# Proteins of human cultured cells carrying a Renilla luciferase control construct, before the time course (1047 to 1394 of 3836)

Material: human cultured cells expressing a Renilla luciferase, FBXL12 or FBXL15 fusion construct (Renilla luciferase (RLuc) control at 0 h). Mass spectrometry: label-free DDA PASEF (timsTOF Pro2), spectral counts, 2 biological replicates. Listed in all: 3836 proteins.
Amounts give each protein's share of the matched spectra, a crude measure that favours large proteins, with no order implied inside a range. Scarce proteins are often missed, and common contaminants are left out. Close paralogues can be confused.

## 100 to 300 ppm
{"gene": "AASDHPPT", "protein_name": "L-aminoadipate-semialdehyde dehydrogenase-phosphopantetheinyl transferase"}
{"gene": "ABHD14B", "protein_name": "Putative protein-lysine deacylase ABHD14B"}
{"gene": "ACAA1", "protein_name": "3-ketoacyl-CoA thiolase, peroxisomal"}
{"gene": "ACOX1", "protein_name": "Peroxisomal acyl-coenzyme A oxidase 1"}
{"gene": "ACSS2", "protein_name": "Acetyl-coenzyme A synthetase, cytoplasmic"}
{"gene": "ACY1", "protein_name": "Aminoacylase-1"}
{"gene": "ADK", "protein_name": "Adenosine kinase"}
{"gene": "ADRM1", "protein_name": "Proteasomal ubiquitin receptor ADRM1"}
{"gene": "AFG3L2", "protein_name": "Mitochondrial inner membrane m-AAA protease component AFG3L2"}
{"gene": "AGK", "protein_name": "Acylglycerol kinase, mitochondrial"}
{"gene": "AHCTF1", "protein_name": "Protein ELYS"}
{"gene": "AHCYL1", "protein_name": "S-adenosylhomocysteine hydrolase-like protein 1"}
{"gene": "AIMP2", "protein_name": "Aminoacyl tRNA synthase complex-interacting multifunctional protein 2"}
{"gene": "AIP", "protein_name": "AH receptor-interacting protein"}
{"gene": "AK1", "protein_name": "Adenylate kinase isoenzyme 1"}
{"gene": "ANAPC7", "protein_name": "Anaphase-promoting complex subunit 7"}
{"gene": "ANKRD17", "protein_name": "Ankyrin repeat domain-containing protein 17"}
{"gene": "ANP32E", "protein_name": "Acidic leucine-rich nuclear phosphoprotein 32 family member E"}
{"gene": "AP1M1", "protein_name": "AP-1 complex subunit mu-1"}
{"gene": "AP3D1", "protein_name": "AP-3 complex subunit delta-1"}
{"gene": "APIP", "protein_name": "Methylthioribulose-1-phosphate dehydratase"}
{"gene": "ARHGAP1", "protein_name": "Rho GTPase-activating protein 1"}
{"gene": "ARHGDIB", "protein_name": "Rho GDP-dissociation inhibitor 2"}
{"gene": "ARID1A", "protein_name": "AT-rich interactive domain-containing protein 1A"}
{"gene": "ARID3A", "protein_name": "AT-rich interactive domain-containing protein 3A"}
{"gene": "ATAD3B", "protein_name": "ATPase family AAA domain-containing protein 3B"}
{"gene": "ATL3", "protein_name": "Atlastin-3"}
{"gene": "ATP1B3", "protein_name": "Sodium/potassium-transporting ATPase subunit beta-3"}
{"gene": "ATP5PD", "protein_name": "ATP synthase peripheral stalk subunit d, mitochondrial"}
{"gene": "BAIAP2", "protein_name": "BAR/IMD domain-containing adapter protein 2"}
{"gene": "BCAT2", "protein_name": "Branched-chain-amino-acid aminotransferase, mitochondrial"}
{"gene": "BCCIP", "protein_name": "BRCA2 and CDKN1A-interacting protein"}
{"gene": "BMS1", "protein_name": "Ribosome biogenesis protein BMS1 homolog"}
{"gene": "BPNT1", "protein_name": "3'(2'),5'-bisphosphate nucleotidase 1"}
{"gene": "BROX", "protein_name": "BRO1 domain-containing protein BROX"}
{"gene": "CAB39", "protein_name": "Calcium-binding protein 39"}
{"gene": "CAPG", "protein_name": "Macrophage-capping protein"}
{"gene": "CAPZA2", "protein_name": "F-actin-capping protein subunit alpha-2"}
{"gene": "CARM1", "protein_name": "Histone-arginine methyltransferase CARM1"}
{"gene": "CBX5", "protein_name": "Chromobox protein homolog 5"}
{"gene": "CCNB1", "protein_name": "G2/mitotic-specific cyclin-B1"}
{"gene": "CDK2", "protein_name": "Cyclin-dependent kinase 2"}
{"gene": "CDK6", "protein_name": "Cyclin-dependent kinase 6"}
{"gene": "CDV3", "protein_name": "Protein CDV3 homolog"}
{"gene": "CELF1", "protein_name": "CUGBP Elav-like family member 1"}
{"gene": "CHERP", "protein_name": "Calcium homeostasis endoplasmic reticulum protein"}
{"gene": "CISD1", "protein_name": "CDGSH iron-sulfur domain-containing protein 1"}
{"gene": "CLIC4", "protein_name": "Chloride intracellular channel protein 4"}
{"gene": "CLINT1", "protein_name": "Clathrin interactor 1"}
{"gene": "CMAS", "protein_name": "N-acylneuraminate cytidylyltransferase"}
{"gene": "CNPY2", "protein_name": "Protein canopy homolog 2"}
{"gene": "COLGALT1", "protein_name": "Procollagen galactosyltransferase 1"}
{"gene": "COPS2", "protein_name": "COP9 signalosome complex subunit 2"}
{"gene": "COPS5", "protein_name": "COP9 signalosome complex subunit 5"}
{"gene": "COPS6", "protein_name": "COP9 signalosome complex subunit 6"}
{"gene": "CORO7", "protein_name": "Coronin-7"}
{"gene": "CPNE3", "protein_name": "Copine-3"}
{"gene": "CPSF6", "protein_name": "Cleavage and polyadenylation specificity factor subunit 6"}
{"gene": "CSRP1", "protein_name": "Cysteine and glycine-rich protein 1"}
{"gene": "CSTB", "protein_name": "Cystatin-B"}
{"gene": "CSTF3", "protein_name": "Cleavage stimulation factor subunit 3"}
{"gene": "CTNNBL1", "protein_name": "Beta-catenin-like protein 1"}
{"gene": "CTNND1", "protein_name": "Catenin delta-1"}
{"gene": "CTSB", "protein_name": "Cathepsin B"}
{"gene": "CUL4B", "protein_name": "Cullin-4B"}
{"gene": "CYFIP1", "protein_name": "Cytoplasmic FMR1-interacting protein 1"}
{"gene": "DARS2", "protein_name": "Aspartate--tRNA ligase, mitochondrial"}
{"gene": "DBNL", "protein_name": "Drebrin-like protein"}
{"gene": "DCXR", "protein_name": "L-xylulose reductase"}
{"gene": "DDI2", "protein_name": "Protein DDI1 homolog 2"}
{"gene": "DDT", "protein_name": "D-dopachrome decarboxylase"}
{"gene": "DDX24", "protein_name": "ATP-dependent RNA helicase DDX24"}
{"gene": "DDX39A", "protein_name": "ATP-dependent RNA helicase DDX39A"}
{"gene": "DDX50", "protein_name": "ATP-dependent RNA helicase DDX50"}
{"gene": "DEK", "protein_name": "Protein DEK"}
{"gene": "DENR", "protein_name": "Density-regulated protein"}
{"gene": "DHFR", "protein_name": "Dihydrofolate reductase"}
{"gene": "DHX16", "protein_name": "Pre-mRNA-splicing factor ATP-dependent RNA helicase DHX16"}
{"gene": "DHX38", "protein_name": "Pre-mRNA-splicing factor ATP-dependent RNA helicase PRP16"}
{"gene": "DNAJA2", "protein_name": "DnaJ homolog subfamily A member 2"}
{"gene": "DNAJC11", "protein_name": "DnaJ homolog subfamily C member 11"}
{"gene": "DNAJC2", "protein_name": "DnaJ homolog subfamily C member 2"}
{"gene": "DNAJC9", "protein_name": "DnaJ homolog subfamily C member 9"}
{"gene": "DNPEP", "protein_name": "Aspartyl aminopeptidase"}
{"gene": "DNTTIP2", "protein_name": "Deoxynucleotidyltransferase terminal-interacting protein 2"}
{"gene": "DYNLL1", "protein_name": "Dynein light chain 1, cytoplasmic"}
{"gene": "ECI1", "protein_name": "Enoyl-CoA delta isomerase 1, mitochondrial"}
{"gene": "EED", "protein_name": "Polycomb protein EED"}
{"gene": "EIF1", "protein_name": "Eukaryotic translation initiation factor 1"}
{"gene": "EIF1AX", "protein_name": "Eukaryotic translation initiation factor 1A, X-chromosomal"}
{"gene": "EIF2B3", "protein_name": "Translation initiation factor eIF2B subunit gamma"}
{"gene": "EIF2B5", "protein_name": "Translation initiation factor eIF2B subunit epsilon"}
{"gene": "EIF2D", "protein_name": "Eukaryotic translation initiation factor 2D"}
{"gene": "EIF3K", "protein_name": "Eukaryotic translation initiation factor 3 subunit K"}
{"gene": "ELOC", "protein_name": "Elongin-C"}
{"gene": "ELP2", "protein_name": "Elongator complex protein 2"}
{"gene": "EMD", "protein_name": "Emerin"}
{"gene": "EPB41L2", "protein_name": "Band 4.1-like protein 2"}
{"gene": "EPHX2", "protein_name": "Bifunctional epoxide hydrolase 2"}
{"gene": "EPPK1", "protein_name": "Epiplakin"}
{"gene": "ESYT2", "protein_name": "Extended synaptotagmin-2"}
{"gene": "EXOC4", "protein_name": "Exocyst complex component 4"}
{"gene": "EXOSC3", "protein_name": "Exosome complex component RRP40"}
{"gene": "FABP5", "protein_name": "Fatty acid-binding protein 5"}
{"gene": "FAF1", "protein_name": "FAS-associated factor 1"}
{"gene": "FAM98B", "protein_name": "Protein FAM98B"}
{"gene": "FDFT1", "protein_name": "Squalene synthase"}
{"gene": "FDPS", "protein_name": "Farnesyl pyrophosphate synthase"}
{"gene": "FECH", "protein_name": "Ferrochelatase, mitochondrial"}
{"gene": "FHL3", "protein_name": "Four and a half LIM domains protein 3"}
{"gene": "FHOD1", "protein_name": "FH1/FH2 domain-containing protein 1"}
{"gene": "FIP1L1", "protein_name": "Pre-mRNA 3'-end-processing factor FIP1"}
{"gene": "FLOT2", "protein_name": "Flotillin-2"}
{"gene": "FUBP3", "protein_name": "Far upstream element-binding protein 3"}
{"gene": "GALM", "protein_name": "Galactose mutarotase"}
{"gene": "GALNT2", "protein_name": "Polypeptide N-acetylgalactosaminyltransferase 2"}
{"gene": "GAR1", "protein_name": "H/ACA ribonucleoprotein complex subunit 1"}
{"gene": "GET3", "protein_name": "ATPase GET3"}
{"gene": "GGCT", "protein_name": "Gamma-glutamylcyclotransferase"}
{"gene": "GLG1", "protein_name": "Golgi apparatus protein 1"}
{"gene": "GLS", "protein_name": "Glutaminase kidney isoform, mitochondrial"}
{"gene": "GLUL", "protein_name": "Glutamine synthetase"}
{"gene": "GNAI2", "protein_name": "Guanine nucleotide-binding protein G(i) subunit alpha-2"}
{"gene": "GNAI3", "protein_name": "Guanine nucleotide-binding protein G(i) subunit alpha-3"}
{"gene": "GNL1", "protein_name": "Guanine nucleotide-binding protein-like 1"}
{"gene": "GNL2", "protein_name": "Nucleolar GTP-binding protein 2"}
{"gene": "GNL3", "protein_name": "Guanine nucleotide-binding protein-like 3"}
{"gene": "GPKOW", "protein_name": "G-patch domain and KOW motifs-containing protein"}
{"gene": "GPS1", "protein_name": "COP9 signalosome complex subunit 1"}
{"gene": "GPX4", "protein_name": "Phospholipid hydroperoxide glutathione peroxidase GPX4"}
{"gene": "GSS", "protein_name": "Glutathione synthetase"}
{"gene": "H1-5", "protein_name": "Histone H1.5"}
{"gene": "HADH", "protein_name": "Hydroxyacyl-coenzyme A dehydrogenase, mitochondrial"}
{"gene": "HMGA1", "protein_name": "High mobility group protein HMG-I/HMG-Y"}
{"gene": "HMGB3", "protein_name": "High mobility group protein B3"}
{"gene": "HMMR", "protein_name": "Hyaluronan mediated motility receptor"}
{"gene": "HMOX2", "protein_name": "Heme oxygenase 2"}
{"gene": "HSPA14", "protein_name": "Heat shock 70 kDa protein 14"}
{"gene": "IDE", "protein_name": "Insulin-degrading enzyme"}
{"gene": "IDH3B", "protein_name": "Isocitrate dehydrogenase [NAD] subunit beta, mitochondrial"}
{"gene": "IFITM1", "protein_name": "Interferon-induced transmembrane protein 1"}
{"gene": "IGF2BP2", "protein_name": "Insulin-like growth factor 2 mRNA-binding protein 2"}
{"gene": "IK", "protein_name": "Protein Red"}
{"gene": "IPO11", "protein_name": "Importin-11"}
{"gene": "ISOC1", "protein_name": "Isochorismatase domain-containing protein 1"}
{"gene": "ITGB1", "protein_name": "Integrin beta-1"}
{"gene": "KIF2A", "protein_name": "Kinesin-like protein KIF2A"}
{"gene": "KIFC1", "protein_name": "Kinesin-like protein KIFC1"}
{"gene": "LARP4", "protein_name": "La-related protein 4"}
{"gene": "LARS2", "protein_name": "Leucine--tRNA ligase, mitochondrial"}
{"gene": "LAS1L", "protein_name": "Ribosomal biogenesis protein LAS1L"}
{"gene": "LMAN2", "protein_name": "Vesicular integral-membrane protein VIP36"}
{"gene": "LRWD1", "protein_name": "Leucine-rich repeat and WD repeat-containing protein 1"}
{"gene": "LSM2", "protein_name": "U6 snRNA-associated Sm-like protein LSm2"}
{"gene": "LSM4", "protein_name": "U6 snRNA-associated Sm-like protein LSm4"}
{"gene": "LSM8", "protein_name": "U6 snRNA-associated Sm-like protein LSm8"}
{"gene": "LUC7L3", "protein_name": "Luc7-like protein 3"}
{"gene": "LYPLA1", "protein_name": "Acyl-protein thioesterase 1"}
{"gene": "MAP1A", "protein_name": "Microtubule-associated protein 1A"}
{"gene": "MAP2K2", "protein_name": "Dual specificity mitogen-activated protein kinase kinase 2"}
{"gene": "MAPRE2", "protein_name": "Microtubule-associated protein RP/EB family member 2"}
{"gene": "MCCC2", "protein_name": "Methylcrotonoyl-CoA carboxylase beta chain, mitochondrial"}
{"gene": "MEMO1", "protein_name": "Protein MEMO1"}
{"gene": "MEPCE", "protein_name": "7SK snRNA methylphosphate capping enzyme"}
{"gene": "MGST3", "protein_name": "Glutathione S-transferase 3, mitochondrial"}
{"gene": "MMS19", "protein_name": "MMS19 nucleotide excision repair protein homolog"}
{"gene": "MOGS", "protein_name": "Mannosyl-oligosaccharide glucosidase"}
{"gene": "MPHOSPH10", "protein_name": "U3 small nucleolar ribonucleoprotein protein MPP10"}
{"gene": "MRE11", "protein_name": "Double-strand break repair protein MRE11"}
{"gene": "MRPS22", "protein_name": "Small ribosomal subunit protein mS22"}
{"gene": "MRPS7", "protein_name": "Small ribosomal subunit protein uS7m"}
{"gene": "MTDH", "protein_name": "Protein LYRIC"}
{"gene": "MTHFD1L", "protein_name": "Monofunctional C1-tetrahydrofolate synthase, mitochondrial"}
{"gene": "MYL12B/MYL12A", "protein_name": "Myosin regulatory light chain 12B"}
{"gene": "NAA25", "protein_name": "N-alpha-acetyltransferase 25, NatB auxiliary subunit"}
{"gene": "NAE1", "protein_name": "NEDD8-activating enzyme E1 regulatory subunit"}
{"gene": "NCAPG", "protein_name": "Condensin complex subunit 3"}
{"gene": "NCKAP1", "protein_name": "Nck-associated protein 1"}
{"gene": "NDUFB10", "protein_name": "NADH dehydrogenase [ubiquinone] 1 beta subcomplex subunit 10"}
{"gene": "NDUFS1", "protein_name": "NADH-ubiquinone oxidoreductase 75 kDa subunit, mitochondrial"}
{"gene": "NDUFS2", "protein_name": "NADH dehydrogenase [ubiquinone] iron-sulfur protein 2, mitochondrial"}
{"gene": "NDUFV1", "protein_name": "NADH dehydrogenase [ubiquinone] flavoprotein 1, mitochondrial"}
{"gene": "NHERF1", "protein_name": "Na(+)/H(+) exchange regulatory cofactor NHE-RF1"}
{"gene": "NHP2", "protein_name": "H/ACA ribonucleoprotein complex subunit 2"}
{"gene": "NIFK", "protein_name": "MKI67 FHA domain-interacting nucleolar phosphoprotein"}
{"gene": "NOB1", "protein_name": "RNA-binding protein NOB1"}
{"gene": "NOC3L", "protein_name": "Nucleolar complex protein 3 homolog"}
{"gene": "NOC4L", "protein_name": "Nucleolar complex protein 4 homolog"}
{"gene": "NOL9", "protein_name": "Polynucleotide 5'-hydroxyl-kinase NOL9"}
{"gene": "NOMO3/NOMO2", "protein_name": "BOS complex subunit NOMO3"}
{"gene": "NOP2", "protein_name": "28S rRNA (cytosine(4447)-C(5))-methyltransferase"}
{"gene": "NOSIP", "protein_name": "Nitric oxide synthase-interacting protein"}
{"gene": "NPLOC4", "protein_name": "Nuclear protein localization protein 4 homolog"}
{"gene": "NQO1", "protein_name": "NAD(P)H dehydrogenase [quinone] 1"}
{"gene": "NUDT5", "protein_name": "ADP-sugar pyrophosphatase"}
{"gene": "NUP107", "protein_name": "Nuclear pore complex protein Nup107"}
{"gene": "NUP188", "protein_name": "Nucleoporin NUP188"}
{"gene": "NUP43", "protein_name": "Nucleoporin Nup43"}
{"gene": "OGT", "protein_name": "UDP-N-acetylglucosamine--peptide N-acetylglucosaminyltransferase 110 kDa subunit"}
{"gene": "OXSR1", "protein_name": "Serine/threonine-protein kinase OSR1"}
{"gene": "P4HA1", "protein_name": "Prolyl 4-hydroxylase subunit alpha-1"}
{"gene": "PAFAH1B1", "protein_name": "Platelet-activating factor acetylhydrolase IB subunit beta"}
{"gene": "PAFAH1B2", "protein_name": "Platelet-activating factor acetylhydrolase IB subunit alpha2"}
{"gene": "PAPSS1", "protein_name": "Bifunctional 3'-phosphoadenosine 5'-phosphosulfate synthase 1"}
{"gene": "PDCD6", "protein_name": "Programmed cell death protein 6"}
{"gene": "PDS5B", "protein_name": "Sister chromatid cohesion protein PDS5 homolog B"}
{"gene": "PDXK", "protein_name": "Pyridoxal kinase"}
{"gene": "PGM3", "protein_name": "Phosphoacetylglucosamine mutase"}
{"gene": "PIN4", "protein_name": "Peptidyl-prolyl cis-trans isomerase NIMA-interacting 4"}
{"gene": "PITHD1", "protein_name": "PITH domain-containing protein 1"}
{"gene": "PITRM1", "protein_name": "Presequence protease, mitochondrial"}
{"gene": "PML", "protein_name": "Protein PML"}
{"gene": "PNN", "protein_name": "Pinin"}
{"gene": "PNO1", "protein_name": "RNA-binding protein PNO1"}
{"gene": "PNPO", "protein_name": "Pyridoxine-5'-phosphate oxidase"}
{"gene": "POLR2A", "protein_name": "DNA-directed RNA polymerase II subunit RPB1"}
{"gene": "POP1", "protein_name": "Ribonucleases P/MRP protein subunit POP1"}
{"gene": "PPA2", "protein_name": "Inorganic pyrophosphatase 2, mitochondrial"}
{"gene": "PPP6C", "protein_name": "Serine/threonine-protein phosphatase 6 catalytic subunit"}
{"gene": "PRAME", "protein_name": "Melanoma antigen preferentially expressed in tumors"}
{"gene": "PRKACA", "protein_name": "cAMP-dependent protein kinase catalytic subunit alpha"}
{"gene": "PRMT3", "protein_name": "Protein arginine N-methyltransferase 3"}
{"gene": "PRPF3", "protein_name": "U4/U6 small nuclear ribonucleoprotein Prp3"}
{"gene": "PRPF31", "protein_name": "U4/U6 small nuclear ribonucleoprotein Prp31"}
{"gene": "PRPF4", "protein_name": "U4/U6 small nuclear ribonucleoprotein Prp4"}
{"gene": "PRRC2A", "protein_name": "Protein PRRC2A"}
{"gene": "PSMB4", "protein_name": "Proteasome subunit beta type-4"}
{"gene": "PSMB6", "protein_name": "Proteasome subunit beta type-6"}
{"gene": "PSMB7", "protein_name": "Proteasome subunit beta type-7"}
{"gene": "PSMD8", "protein_name": "26S proteasome non-ATPase regulatory subunit 8"}
{"gene": "PSPC1", "protein_name": "Paraspeckle component 1"}
{"gene": "PTGES2", "protein_name": "Prostaglandin E synthase 2"}
{"gene": "PTMA", "protein_name": "Prothymosin alpha"}
{"gene": "PTPN11", "protein_name": "Tyrosine-protein phosphatase non-receptor type 11"}
{"gene": "PTRH2", "protein_name": "Peptidyl-tRNA hydrolase 2, mitochondrial"}
{"gene": "PUM3", "protein_name": "Pumilio homolog 3"}
{"gene": "QKI", "protein_name": "KH domain-containing RNA-binding protein QKI"}
{"gene": "RAB10", "protein_name": "Ras-related protein Rab-10"}
{"gene": "RAB11B", "protein_name": "Ras-related protein Rab-11B"}
{"gene": "RAB1B", "protein_name": "Ras-related protein Rab-1B"}
{"gene": "RAB3GAP1", "protein_name": "Rab3 GTPase-activating protein catalytic subunit"}
{"gene": "RAB3GAP2", "protein_name": "Rab3 GTPase-activating protein non-catalytic subunit"}
{"gene": "RAB5A", "protein_name": "Ras-related protein Rab-5A"}
{"gene": "RALB", "protein_name": "Ras-related protein Ral-B"}
{"gene": "RAVER1", "protein_name": "Ribonucleoprotein PTB-binding 1"}
{"gene": "RBM25", "protein_name": "RNA-binding protein 25"}
{"gene": "RBM27", "protein_name": "RNA-binding protein 27"}
{"gene": "REXO2", "protein_name": "Oligoribonuclease, mitochondrial"}
{"gene": "RFC2", "protein_name": "Replication factor C subunit 2"}
{"gene": "RFC4", "protein_name": "Replication factor C subunit 4"}
{"gene": "RHOT2", "protein_name": "Mitochondrial Rho GTPase 2"}
{"gene": "RPL31", "protein_name": "Large ribosomal subunit protein eL31"}
{"gene": "RPL34", "protein_name": "Large ribosomal subunit protein eL34"}
{"gene": "RPL36", "protein_name": "Large ribosomal subunit protein eL36"}
{"gene": "RPL36A", "protein_name": "Large ribosomal subunit protein eL42"}
{"gene": "RPRD1B", "protein_name": "Regulation of nuclear pre-mRNA domain-containing protein 1B"}
{"gene": "RPS23", "protein_name": "Small ribosomal subunit protein uS12"}
{"gene": "RPS25", "protein_name": "Small ribosomal subunit protein eS25"}
{"gene": "RPS6KA3", "protein_name": "Ribosomal protein S6 kinase alpha-3"}
{"gene": "RRBP1", "protein_name": "Ribosome-binding protein 1"}
{"gene": "RRP1", "protein_name": "Ribosomal RNA processing protein 1 homolog A"}
{"gene": "RRP9", "protein_name": "U3 small nucleolar RNA-interacting protein 2"}
{"gene": "RRS1", "protein_name": "Ribosome biogenesis regulatory protein homolog"}
{"gene": "SAMM50", "protein_name": "Sorting and assembly machinery component 50 homolog"}
{"gene": "SBNO1", "protein_name": "Protein strawberry notch homolog 1"}
{"gene": "SCP2", "protein_name": "Sterol carrier protein 2"}
{"gene": "SEC22B", "protein_name": "Vesicle-trafficking protein SEC22b"}
{"gene": "SEC63", "protein_name": "Translocation protein SEC63 homolog"}
{"gene": "SELENBP1", "protein_name": "Methanethiol oxidase"}
{"gene": "SEPHS1", "protein_name": "Selenide, water dikinase 1"}
{"gene": "SF3A2", "protein_name": "Splicing factor 3A subunit 2"}
{"gene": "SGTA", "protein_name": "Small glutamine-rich tetratricopeptide repeat-containing protein alpha"}
{"gene": "SKIC8", "protein_name": "Superkiller complex protein 8"}
{"gene": "SLC16A1", "protein_name": "Monocarboxylate transporter 1"}
{"gene": "SLC25A10", "protein_name": "Mitochondrial dicarboxylate carrier"}
{"gene": "SLC25A11", "protein_name": "Mitochondrial 2-oxoglutarate/malate carrier protein"}
{"gene": "SMARCC2", "protein_name": "SWI/SNF complex subunit SMARCC2"}
{"gene": "SMARCE1", "protein_name": "SWI/SNF-related matrix-associated actin-dependent regulator of chromatin subfamily E member 1"}
{"gene": "SMU1", "protein_name": "WD40 repeat-containing protein SMU1"}
{"gene": "SNRPC", "protein_name": "U1 small nuclear ribonucleoprotein C"}
{"gene": "SNRPD1", "protein_name": "Small nuclear ribonucleoprotein Sm D1"}
{"gene": "SNU13", "protein_name": "NHP2-like protein 1"}
{"gene": "SNX2", "protein_name": "Sorting nexin-2"}
{"gene": "SNX6", "protein_name": "Sorting nexin-6"}
{"gene": "SNX9", "protein_name": "Sorting nexin-9"}
{"gene": "SON", "protein_name": "Protein SON"}
{"gene": "SORD", "protein_name": "Sorbitol dehydrogenase"}
{"gene": "SPAG5", "protein_name": "Sperm-associated antigen 5"}
{"gene": "SPAG9", "protein_name": "C-Jun-amino-terminal kinase-interacting protein 4"}
{"gene": "SRP14", "protein_name": "Signal recognition particle 14 kDa protein"}
{"gene": "SRP9", "protein_name": "Signal recognition particle 9 kDa protein"}
{"gene": "SRSF10", "protein_name": "Serine/arginine-rich splicing factor 10"}
{"gene": "SRSF4", "protein_name": "Serine/arginine-rich splicing factor 4"}
{"gene": "SUCLG1", "protein_name": "Succinate--CoA ligase [ADP/GDP-forming] subunit alpha, mitochondrial"}
{"gene": "SUGP2", "protein_name": "SURP and G-patch domain-containing protein 2"}
{"gene": "SUPV3L1", "protein_name": "ATP-dependent RNA helicase SUPV3L1, mitochondrial"}
{"gene": "SYMPK", "protein_name": "Symplekin"}
{"gene": "TACC3", "protein_name": "Transforming acidic coiled-coil-containing protein 3"}
{"gene": "TBCA", "protein_name": "Tubulin-specific chaperone A"}
{"gene": "TBCB", "protein_name": "Tubulin-folding cofactor B"}
{"gene": "TBCD", "protein_name": "Tubulin-specific chaperone D"}
{"gene": "TCEA1", "protein_name": "Transcription elongation factor A protein 1"}
{"gene": "TECR", "protein_name": "Very-long-chain enoyl-CoA reductase"}
{"gene": "TEX10", "protein_name": "Testis-expressed protein 10"}
{"gene": "TFG", "protein_name": "Protein TFG"}
{"gene": "THOC6", "protein_name": "THO complex subunit 6"}
{"gene": "TIAL1", "protein_name": "Nucleolysin TIAR"}
{"gene": "TIPRL", "protein_name": "TIP41-like protein"}
{"gene": "TMED10", "protein_name": "Transmembrane emp24 domain-containing protein 10"}
{"gene": "TP53BP1", "protein_name": "TP53-binding protein 1"}
{"gene": "TPD52L2", "protein_name": "Tumor protein D54"}
{"gene": "TPMT", "protein_name": "Thiopurine S-methyltransferase"}
{"gene": "TRMT1L", "protein_name": "tRNA (guanine(27)-N(2))-dimethyltransferase"}
{"gene": "TSNAX", "protein_name": "Translin-associated protein X"}
{"gene": "TTC1", "protein_name": "Tetratricopeptide repeat protein 1"}
{"gene": "TUBB2A", "protein_name": "Tubulin beta-2A chain"}
{"gene": "TUBG1", "protein_name": "Tubulin gamma-1 chain"}
{"gene": "U2AF1", "protein_name": "Splicing factor U2AF 35 kDa subunit"}
{"gene": "UBA3", "protein_name": "NEDD8-activating enzyme E1 catalytic subunit"}
{"gene": "UBAC1", "protein_name": "Ubiquitin-associated domain-containing protein 1"}
{"gene": "UBE2S", "protein_name": "Ubiquitin-conjugating enzyme E2 S"}
{"gene": "UBE4B", "protein_name": "Ubiquitin conjugation factor E4 B"}
{"gene": "UBQLN2", "protein_name": "Ubiquilin-2"}
{"gene": "UBR5", "protein_name": "E3 ubiquitin-protein ligase UBR5"}
{"gene": "UCHL5", "protein_name": "Ubiquitin carboxyl-terminal hydrolase isozyme L5"}
{"gene": "UMPS", "protein_name": "Uridine 5'-monophosphate synthase"}
{"gene": "USP24", "protein_name": "Ubiquitin carboxyl-terminal hydrolase 24"}
{"gene": "USP39", "protein_name": "Ubiquitin carboxyl-terminal hydrolase 39"}
{"gene": "USP48", "protein_name": "Ubiquitin carboxyl-terminal hydrolase 48"}
{"gene": "UTP15", "protein_name": "U3 small nucleolar RNA-associated protein 15 homolog"}
{"gene": "UTP18", "protein_name": "U3 small nucleolar RNA-associated protein 18 homolog"}
{"gene": "UTP20", "protein_name": "Small subunit processome component 20 homolog"}
{"gene": "UTP4", "protein_name": "U3 small nucleolar RNA-associated protein 4 homolog"}
{"gene": "VAPB", "protein_name": "Vesicle-associated membrane protein-associated protein B/C"}
{"gene": "VBP1", "protein_name": "Prefoldin subunit 3"}
{"gene": "VRK1", "protein_name": "Serine/threonine-protein kinase VRK1"}
{"gene": "WASHC2A", "protein_name": "WASH complex subunit 2A"}
{"gene": "WBP11", "protein_name": "WW domain-binding protein 11"}
{"gene": "WDR12", "protein_name": "Ribosome biogenesis protein WDR12"}
{"gene": "WDR46", "protein_name": "WD repeat-containing protein 46"}
{"gene": "WDR5", "protein_name": "WD repeat-containing protein 5"}
{"gene": "WDR74", "protein_name": "WD repeat-containing protein 74"}
{"gene": "WDR77", "protein_name": "Methylosome protein WDR77"}
{"gene": "XPNPEP1", "protein_name": "Xaa-Pro aminopeptidase 1"}
{"gene": "XRN2", "protein_name": "5'-3' exoribonuclease 2"}
{"gene": "ZC3H4", "protein_name": "Zinc finger CCCH domain-containing protein 4"}
{"gene": "ZMPSTE24", "protein_name": "CAAX prenyl protease 1 homolog"}
{"gene": "ZNF622", "protein_name": "Cytoplasmic 60S subunit biogenesis factor ZNF622"}